## HSP90AA1, Heat shock protein 90 alpha family class A member 1, Canis lupus [F1PGY1]

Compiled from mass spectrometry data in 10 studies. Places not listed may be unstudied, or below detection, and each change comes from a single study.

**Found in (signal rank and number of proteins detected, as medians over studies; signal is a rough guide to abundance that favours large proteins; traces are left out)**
- endothelial colony-forming cells	no. 110 of 7200 (1 study)
- mammary tumor	no. 61 of 2000 (1 study)
- SI-6 cells (Canis lupus familiaris with Influenza A virus)	no. 76 of 1300 (1 study)
- MDCK cells (Canis lupus familiaris with Influenza A virus)	no. 87 of 1300 (1 study)

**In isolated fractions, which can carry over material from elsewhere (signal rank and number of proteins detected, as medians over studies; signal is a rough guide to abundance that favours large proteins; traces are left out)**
- adipose-derived mesenchymal stem cells, culture medium	no. 26 of 580 (2 studies, 21 to 32)
- jejunum, mucus	no. 86 of 3500 (1 study)
- duodenum, mucus	no. 93 of 3300 (1 study)
- ileum, mucus	no. 100 of 3100 (1 study)
- proximal colon, mucus	no. 110 of 3200 (1 study)
- distal colon, mucus	no. 140 of 3600 (1 study)
- dog uterine stromal cells, extracellular vesicles	no. 110 of 2200 (1 study)
- cecum, mucus	no. 180 of 2700 (1 study)
- MDCK cells, extracellular vesicles	no. 90 of 680 (2 studies, 84 to 97)
- cerebrospinal fluid, extracellular vesicles	no. 160 of 1300 (1 study)
- cerebrospinal fluid, SEC fraction 4	no. 310 of 1100 (1 study)

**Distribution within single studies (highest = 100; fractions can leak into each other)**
- fractions of cerebrospinal fluid: extracellular vesicles 100, SEC fraction 4 21, SEC fraction 5 4, depleted of abundant proteins 2, down to whole 1

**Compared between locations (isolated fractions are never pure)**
- SEC fraction 3 (EV-enriched) vs intact CSF — pooled cerebrospinal fluid from dogs — 68x higher (n=3)
- SEC fraction 3 vs SEC fraction 4 — pooled cerebrospinal fluid from dogs — 2.8x higher (n=3)
- SEC fraction 3 vs SEC fraction 5 — pooled cerebrospinal fluid from dogs — 16x higher (n=3)